Caenorhabditis elegans ark-1 (Ack-related non-receptor tyrosine kinase) [G5EBZ8]

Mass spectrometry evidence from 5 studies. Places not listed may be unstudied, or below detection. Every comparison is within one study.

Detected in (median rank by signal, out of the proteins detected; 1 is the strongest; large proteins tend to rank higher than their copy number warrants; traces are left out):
- whole body: #3300 of 5300 (1 study)

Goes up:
- insoluble protein aggregates from Caenorhabditis elegans; day 6 vs day 0, wild type: 2.9× (n=3)
- insoluble fraction of lysate from non-synchronized hsp-17 deletion Caenorhabditis elegans heated at 37 °C; added Sip1 vs no added chaperone: 2.1× (n=4)
- whole 4-day-old adult Caenorhabditis elegans EG1285 unc-47p::GFP GABAergic reporter worms; 200 µg/mL silica nanoparticles vs water mock control: 1.6× (n=6)

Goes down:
- soluble fraction of lysate from non-synchronized hsp-17 deletion Caenorhabditis elegans heated at 37 °C; added Hsp17 vs no added chaperone: 2.4× (n=4)

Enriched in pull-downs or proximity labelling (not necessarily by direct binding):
- streptavidin pull-downs of biotinylated proteins from whole Caenorhabditis elegans animals; DAF-16::TurboID pull-down vs control line pull-down, wild-type background: quantified only in DAF-16 wild type (n=3)